GPATCH4 (G patch domain-containing protein 4) in Homo sapiens [Q5T3I0] (entries 1 to 263 of 526)

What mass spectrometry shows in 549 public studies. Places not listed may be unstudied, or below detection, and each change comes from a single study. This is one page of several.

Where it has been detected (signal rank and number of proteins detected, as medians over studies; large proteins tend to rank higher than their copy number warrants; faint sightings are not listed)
T2 cells — no. 710 of 4700 (1 study)
UM-UC-3 cells — no. 780 of 5200 (1 study)
NCI-H929 cells — no. 1100 of 8500 (1 study)
1321N1 cells — no. 1200 of 11000 (1 study)
RC-K8 cells — no. 1100 of 7800 (1 study)
embryoid bodies — no. 1100 of 7200 (1 study)
KM12L4a cells — no. 1000 of 5600 (1 study)
Flp-In T-REx 293 cells — no. 1200 of 8300 (1 study)
transplanted colon organoids — no. 1200 of 6700 (1 study)
BLM cells — no. 1300 of 7700 (1 study)
Huh7 cells (Homo sapiens with MERS coronavirus) — no. 1300 of 6900 (1 study)
Flp-In 293 cells — no. 1400 of 7700 (1 study)
OPM-2 cells — no. 1500 of 8100 (1 study)
SK-MEL-147 cells — no. 1600 of 8000 (1 study)
MEL202 R625G-DEG cells — no. 1600 of 7900 (1 study)
KBM-7 cells — no. 1600 of 7500 (1 study)
RPMI-8226 cells — no. 1400 of 6200 (2 studies, 960 to 1900)
SK-BR-3 cells — no. 1400 of 5600 (3 studies, 1000 to 1900)
LP-1 cells — no. 1700 of 8100 (1 study)
A549-ACE2 cells — no. 1400 of 5700 (3 studies, 1300 to 2300)
SK-N-SH cells (Homo sapiens with Severe acute respiratory syndrome coronavirus 2) — no. 1300 of 4600 (1 study)
293T cells (Homo sapiens with Severe acute respiratory syndrome coronavirus 2) — no. 1700 of 7600 (1 study)
adipose tissue mast cells — no. 1100 of 3000 (1 study)
293T cells — no. 1700 of 7600 (1 study)
OCI-Ly1 cells — no. 1700 of 7900 (1 study)
MD55A3 cells — no. 1700 of 7700 (1 study)
prostate cancer cells — no. 1700 of 7100 (3 studies, 1300 to 2500)
lymphoma cell lines — no. 1900 of 9100 (1 study)
A549-ACE2 cells (Homo sapiens with Severe acute respiratory syndrome coronavirus 2) — no. 1500 of 5700 (3 studies, 1300 to 2400)
JJN-3 cells — no. 1900 of 8400 (1 study)
NALM-6 cells — no. 1900 of 8100 (1 study)
KMS-34 cells — no. 1400 of 4700 (1 study)
KYSE-270 cells — no. 1900 of 8300 (1 study)
PLB-985 cells — no. 1600 of 5900 (1 study)
pluripotent stem cells — no. 1600 of 5600 (1 study)
NCI-H23 cells — no. 1600 of 5400 (2 studies, 1200 to 2000)
451Lu cells — no. 1400 of 4000 (1 study)
PL-21 cells — no. 1700 of 5700 (1 study)
KM12C cells — no. 1800 of 6800 (1 study)
cultured breast cell line — no. 1900 of 6900 (1 study)
KM12SM cells — no. 1900 of 6700 (1 study)
KCNR cells — no. 2200 of 8700 (1 study)
SF188 cells — no. 1200 of 2800 (1 study)
SK-MEL-2 cells — no. 2100 of 8000 (1 study)
SNU-C5 cells (Homo sapiens with Escherichia coli) — no. 2300 of 9100 (1 study)
acute myeloid leukemia cells — no. 1600 of 4300 (1 study)
cultured cancer cells — no. 2200 of 8300 (1 study)
LM2 cells — no. 2100 of 7400 (1 study)
HCCLM3 cells — no. 1900 of 5800 (1 study)
A375 cells — no. 1900 of 6000 (13 studies, middle half 1800 to 2300)
SEM cells — no. 2300 of 8100 (1 study)
T cells — no. 1700 of 4400 (3 studies, 890 to 3200)
SNU-C5 cells — no. 2200 of 8000 (1 study)
DU145 cells — no. 2000 of 6200 (2 studies, 1300 to 2700)
RKO cells — no. 1900 of 5900 (7 studies, 930 to 3600)
head and neck squamous cell carcinoma tumor — no. 2400 of 9200 (1 study)
SIG-M5 cells — no. 1900 of 5800 (1 study)
LPS141 cells — no. 2300 of 8200 (1 study)
embryonic stem cells — no. 2200 of 7100 (6 studies, 1700 to 3700)
A549 cells (Homo sapiens with Human adenovirus C serotype 5) — no. 1900 of 5600 (1 study)
BeWo b30 cells — no. 1600 of 4000 (1 study)
NCI-H1975 cells — no. 2300 of 7900 (1 study)
TEX cells — no. 2200 of 6800 (1 study)
HEK293 Flp-In cells — no. 2400 of 8400 (1 study)
A431 cells — no. 2400 of 8000 (2 studies, 2200 to 2500)
Mast97 cells — no. 2500 of 8700 (1 study)
imBMEP-A cells — no. 1600 of 3500 (1 study)
trophectoderm-like cells — no. 2500 of 8600 (1 study)
HEK293T cells — no. 2000 of 5700 (33 studies, middle half 1400 to 2400)
HT-1080 cells — no. 2100 of 6200 (4 studies, 1900 to 2400)
SU.86.86 cells — no. 2400 of 7900 (1 study)
naive pluripotent stem cells — no. 1800 of 4300 (1 study)
U937 cells — no. 2000 of 5400 (6 studies, 1900 to 2800)
Huh7 cells (Homo sapiens with Severe acute respiratory syndrome coronavirus 2) — no. 2100 of 5900 (2 studies, 1600 to 2600)
NCI-H1568 cells — no. 2400 of 7200 (1 study)
K562 cells — no. 2300 of 7000 (16 studies, middle half 1900 to 3100)
cancer cell lines — no. 2300 of 6900 (2 studies, 2300 to 2400)
MFM223 and MDA-MB-231 cells — no. 2300 of 6900 (1 study)
hematopoietic stem cells — no. 1700 of 3500 (1 study)
OMM2.3 cells — no. 1600 of 3300 (1 study)
SKM-1 cells — no. 2200 of 6000 (1 study)
A673 cells — no. 2200 of 5900 (2 studies, 1400 to 3000)
AMO-1 cells — no. 1800 of 3900 (2 studies, 670 to 2900)
U1 cells (Homo sapiens with Human immunodeficiency virus 1) — no. 2300 of 6400 (1 study)
HCT116 cells — no. 2200 of 6000 (22 studies, middle half 1800 to 2700)
HFFF-TERT fibroblasts (Homo sapiens with human cytomegalovirus) — no. 2400 of 7300 (1 study)
LS180 cells — no. 3000 of 11000 (1 study)
NT2-D1 cells — no. 2000 of 4800 (1 study)
HFFF2 cells (Homo sapiens with Human betaherpesvirus 5) — no. 2400 of 6800 (1 study)
HT-29 cells — no. 2400 of 6800 (5 studies, 1300 to 4200)
Caki-1 cells — no. 1700 of 3400 (1 study)
T-REx-293 cells — no. 2400 of 7100 (2 studies, 2200 to 2700)
pancreatic cancer cells — no. 2200 of 5900 (2 studies, 1800 to 2600)
SK-N-BE(2) cells (Homo sapiens with Human alphaherpesvirus 3) — no. 2200 of 5600 (1 study)
SW620 cells — no. 2400 of 6800 (3 studies, 1600 to 3300)
SK-MEL-28 cells — no. 3000 of 11000 (1 study)
Kasumi-1 cells — no. 1900 of 4200 (3 studies, 1700 to 2800)
soleus muscle — no. 2200 of 5800 (1 study)
MNT-1 cells — no. 2200 of 5800 (2 studies, 1900 to 2500)
SD-1 cells — no. 2200 of 5700 (1 study)
H460 cells — no. 2000 of 4800 (2 studies, 900 to 3200)
CHME3 cells — no. 1800 of 3800 (1 study)
UT-7 cells — no. 2300 of 5900 (1 study)
GP2d cells — no. 2300 of 6200 (1 study)
low-grade serous ovarian cancer cells — no. 1700 of 3400 (1 study)
induced pluripotent stem cells — no. 2700 of 7800 (13 studies, middle half 1500 to 3000)
LNCaP AI cells — no. 2500 of 6700 (1 study)
RS4;11 cells — no. 2300 of 5800 (1 study)
ACHN cells — no. 1800 of 3400 (1 study)
WM239A cells — no. 2600 of 7200 (1 study)
Hs 578T cells — no. 2300 of 5800 (1 study)
fibroblasts (Homo sapiens with Murine respirovirus) — no. 2600 of 7300 (1 study)
Huh7 cells — no. 2700 of 7300 (10 studies, middle half 1800 to 3000)
fibroblasts — no. 2700 of 7300 (3 studies, 1700 to 3700)
1BR3-hTERT cells — no. 2700 of 7400 (1 study)
tumor-associated macrophages — no. 2100 of 4700 (2 studies, 1800 to 2500)
Expi293F cells — no. 1800 of 3400 (1 study)
HEL92.1.7 cells — no. 2400 of 5800 (1 study)
N/TERT-1 keratinocytes — no. 2600 of 6900 (1 study)
AML cells — no. 2500 of 6200 (2 studies, 2300 to 2600)
OCI-AML5 cells — no. 2400 of 5900 (1 study)
SH-SY5Y cells — no. 2800 of 8000 (10 studies, middle half 2100 to 3100)
A375R cells — no. 2400 of 5600 (1 study)
T-ALL cells — no. 2700 of 7500 (1 study)
MM.1S cells — no. 2400 of 5900 (7 studies, 1400 to 3300)
MCF-7 cells — no. 2700 of 7300 (14 studies, middle half 2200 to 3400)
HEL cells — no. 2400 of 5500 (1 study)
PANC-1 cells — no. 2700 of 7200 (4 studies, 1900 to 3300)
HEK293 cells — no. 2700 of 7000 (33 studies, middle half 1900 to 2900)
HFFF-TERT fibroblasts (Homo sapiens with Human betaherpesvirus 5) — no. 2700 of 7000 (2 studies, 1600 to 3800)
A549-ACE2 cells (Homo sapiens with Severe acute respiratory syndrome-related coronavirus) — no. 2400 of 5700 (1 study)
SeAx cells — no. 1900 of 3500 (1 study)
JeKo-1 cells — no. 2400 of 5500 (1 study)
MAST109 cells — no. 3100 of 8700 (1 study)
MDA-MB-231 cells — no. 2500 of 5900 (17 studies, middle half 2100 to 3000)
THP-1 cells — no. 2600 of 6100 (10 studies, middle half 2100 to 3300)
BE(2)-C cells — no. 2400 of 5400 (2 studies, 2300 to 2600)
HUVEC-CS cells — no. 2500 of 5900 (1 study)
RD cells — no. 2900 of 7700 (2 studies, 2800 to 3000)
foreskin fibroblasts — no. 2800 of 7200 (1 study)
gastric cancer cell lines — no. 2900 of 7500 (1 study)
ERα-CALUX cells — no. 2300 of 4700 (1 study)
U2OS cells — no. 2800 of 7000 (10 studies, middle half 2500 to 3800)
MM6 cells — no. 2600 of 5900 (1 study)
iPSC-derived neurons — no. 2700 of 6300 (2 studies, 2300 to 3000)
MelJuSo cells — no. 2400 of 5000 (2 studies, 1900 to 2900)
LM3 cells — no. 2500 of 5300 (1 study)
MIA PaCa-2 cells — no. 2600 of 6100 (9 studies, middle half 2100 to 3000)
TIG-3 cells — no. 2800 of 6700 (1 study)
OCI-AML3 cells — no. 2200 of 4300 (3 studies, 2200 to 2300)
HCT-15 cells — no. 2600 of 5900 (2 studies, 2000 to 3200)
Mono-Mac-6 cells — no. 2600 of 6000 (1 study)
MCF7 and T47D cells — no. 3000 of 7400 (1 study)
Ramos cells — no. 2600 of 5500 (4 studies, 2100 to 2700)
A549 cells (Homo sapiens with Influenza A virus) — no. 3200 of 8800 (2 studies, 1500 to 4900)
NCI-H2030 cells — no. 2800 of 6500 (2 studies, 2100 to 3400)
Patu-T cells — no. 1800 of 2800 (1 study)
SW1990 cells — no. 2900 of 7000 (1 study)
KG-1 cells — no. 2700 of 6000 (1 study)
SK-N-BE(2)-C cells — no. 2400 of 4700 (1 study)
HaCaT cells — no. 3200 of 8400 (3 studies, 3000 to 4100)
DLD-1 cells — no. 2400 of 4600 (7 studies, 2000 to 3900)
SCC13 cells — no. 2300 of 4400 (1 study)
RD cells (Homo sapiens with Enterovirus A71) — no. 1800 of 2600 (1 study)
AC16 cells — no. 2800 of 6500 (2 studies, 1200 to 4500)
OCI-AML2 cells — no. 2800 of 6100 (1 study)
Hep3B2.1-7 cells — no. 2900 of 6600 (1 study)
Panc 10.05 cells — no. 2600 of 5500 (1 study)
tumor pericytes — no. 2700 of 5600 (1 study)
NB1 cells — no. 3300 of 8300 (2 studies, 2600 to 3900)
HAP1 cells — no. 3000 of 7100 (9 studies, middle half 2100 to 3900)
Caco-2 cells (Homo sapiens with Severe acute respiratory syndrome coronavirus 2) — no. 2800 of 6100 (2 studies, 2300 to 3300)
A549 cells — no. 3100 of 7400 (16 studies, middle half 2400 to 3800)
TT cells — no. 3200 of 8100 (1 study)
colorectal cancer organoids — no. 2900 of 6200 (1 study)
HMC3 cells — no. 3300 of 8100 (2 studies, 2800 to 3700)
osteosarcoma cells — no. 3100 of 7100 (1 study)
BT-20 cells — no. 3300 of 8100 (1 study)
A2780 cells — no. 3200 of 7600 (2 studies, 3000 to 3400)
HK-2 cells (Homo sapiens with Severe acute respiratory syndrome coronavirus 2) — no. 2400 of 4300 (1 study)
colon cancer cells — no. 2900 of 6100 (1 study)
SK-N-BE(2) cells — no. 3000 of 6600 (2 studies, 2100 to 3900)
LS174T cells — no. 2500 of 4700 (2 studies, 2300 to 2800)
Jurkat cells — no. 3000 of 6500 (11 studies, middle half 2600 to 3600)
KG-1a cells — no. 2900 of 6000 (1 study)
ovarian clear cell carcinoma cells — no. 2900 of 6100 (1 study)
patient-derived tumoroids — no. 3000 of 6600 (1 study)
KM12 cells — no. 2800 of 5500 (2 studies, 2200 to 3400)
stem cell-derived cerebral organoids — no. 2800 of 5600 (1 study)
BT-549 cells — no. 3200 of 7200 (2 studies, 2300 to 4100)
urothelial cells (Homo sapiens with BK polyomavirus) — no. 3300 of 7500 (1 study)
iPSC-derived cardiomyocytes — no. 4000 of 11000 (1 study)
A-498 cells — no. 2800 of 5300 (2 studies, 2200 to 3400)
HL-60 cells — no. 2900 of 5700 (3 studies, 1400 to 3300)
ML-2 cells — no. 2900 of 5800 (1 study)
MDA-MB-231-LM2 cells — no. 2900 of 5600 (1 study)
Huh7 cells (Homo sapiens with SARS coronavirus) — no. 3100 of 6500 (1 study)
22Rv1 cells — no. 2800 of 5100 (8 studies, middle half 1900 to 3300)
renal proximal tubular epithelial cells (Homo sapiens with BK polyomavirus) — no. 3400 of 7500 (1 study)
A549-hACE2 cells (Homo sapiens with Severe acute respiratory syndrome coronavirus 2) — no. 3200 of 6700 (1 study)
kidney tubular epithelial cells — no. 3800 of 9200 (1 study)
OE33 cells — no. 2900 of 5500 (1 study)
pericytes (Homo sapiens with Human immunodeficiency virus 1 with Severe acute respiratory syndrome coronavirus 2) — no. 3200 of 6500 (1 study)
OV231 cells — no. 3300 of 7200 (1 study)
A549 cells (Homo sapiens with Severe acute respiratory syndrome coronavirus 2) — no. 3100 of 6000 (2 studies, 2200 to 4000)
renal proximal tubular epithelial cells — no. 3400 of 7500 (1 study)
SNU-423 cells — no. 3200 of 6600 (1 study)
MOLT-4 cells — no. 3000 of 5600 (2 studies, 2500 to 3400)
hTERT RPE-1 cells — no. 3500 of 7800 (2 studies, 3100 to 3900)
urothelial cells — no. 3500 of 7500 (1 study)
HPAC cells — no. 3100 of 6100 (1 study)
THP-1 macrophages (Homo sapiens with Vaccinia virus) — no. 3400 of 7200 (1 study)
pericytes (Homo sapiens with Severe acute respiratory syndrome coronavirus 2) — no. 3300 of 6500 (1 study)
VL-17A cells — no. 3200 of 6100 (1 study)
SW48 cells — no. 2400 of 3400 (1 study)
MEG-01 cells — no. 3500 of 7400 (1 study)
SW480 cells — no. 3300 of 6700 (6 studies, 2300 to 4500)
EOL-1 cells — no. 3100 of 5900 (1 study)
NB4 cells — no. 3200 of 6000 (1 study)
AC16 cells (Homo sapiens with Severe acute respiratory syndrome coronavirus 2) — no. 2700 of 4400 (1 study)
BT-474 cells — no. 3600 of 7700 (2 studies, 3200 to 4000)
Calu-3 cells — no. 3600 of 7400 (2 studies, 2900 to 4200)
SUM159PT cells — no. 3100 of 5600 (4 studies, 1000 to 3500)
A549-hACE2 cells — no. 3400 of 6700 (1 study)
PSN1 cells — no. 3900 of 8900 (1 study)
THP-1 macrophages — no. 3100 of 5500 (3 studies, 1700 to 3300)
U-87 MG cells — no. 3700 of 7900 (2 studies, 3600 to 3900)
CCRF-CEM cells — no. 2500 of 3600 (1 study)
DAOY cells — no. 3200 of 5900 (2 studies, 3100 to 3400)
bone marrow plasma cells — no. 3200 of 5900 (1 study)
Ewing sarcoma xenograft tumors (Homo sapiens with Mus musculus) — no. 3200 of 5600 (1 study)
HaCaT cells (Homo sapiens with Human alphaherpesvirus 1) — no. 3200 of 5800 (1 study)
MDA-MB-468 cells — no. 3500 of 6700 (3 studies, 2900 to 3500)
HLE-B3 cells — no. 2900 of 4600 (1 study)
MCF10A cells — no. 3600 of 7200 (5 studies, 2400 to 4100)
CD4+ T cells — no. 3800 of 7700 (1 study)
LNCaP cells — no. 3500 of 6500 (4 studies, 1300 to 4300)
Caco-2 cells — no. 3600 of 7100 (2 studies, 3300 to 3900)
ME-1 cells — no. 3300 of 5800 (1 study)
Ishikawa cells — no. 3600 of 6800 (1 study)
LS1034 cells — no. 3900 of 7900 (1 study)
PC-3 cells — no. 3900 of 7500 (5 studies, 3000 to 4600)
HepG2 cells — no. 3800 of 7200 (15 studies, middle half 2900 to 4400)
giant cell tumor of bone cells — no. 3800 of 7000 (1 study)
T47D cells — no. 3400 of 5900 (3 studies, 3000 to 3500)
EGI-1 cells — no. 3400 of 5800 (1 study)
HUVEC — no. 4000 of 7900 (2 studies)
OVCAR-3 cells — no. 4200 of 8700 (2 studies, 3700 to 4700)
H9 embryonic stem cells — no. 3100 of 4600 (1 study)
luminal progenitor cells — no. 3500 of 5800 (1 study)
THP-1 cells (Homo sapiens with Semliki Forest virus) — no. 3200 of 4900 (1 study)
MV4-11 cells — no. 3900 of 7400 (3 studies, 3300 to 4600)
OVCAR-8 cells — no. 3600 of 6300 (2 studies, 3100 to 4200)
SET-2 cells — no. 3600 of 5900 (1 study)
H4 cells — no. 3300 of 5100 (1 study)
HEK293T cells (Homo sapiens with Severe acute respiratory syndrome coronavirus 2) — no. 3400 of 5200 (1 study)
Burkitt lymphoma tumor — no. 3200 of 4900 (1 study)
Calu-3 cells (Homo sapiens with Severe acute respiratory syndrome coronavirus 2) — no. 4000 of 7400 (3 studies, 3300 to 5100)
fibroblasts (Homo sapiens with human cytomegalovirus) — no. 3800 of 6600 (1 study)
MOLM-13 cells — no. 3600 of 5800 (3 studies, 2500 to 3700)
PEO1 cells — no. 3700 of 6300 (1 study)
HBEC3-KT cells — no. 3200 of 4600 (1 study)
neural stem cells — no. 4300 of 8400 (2 studies, 4300 to 4400)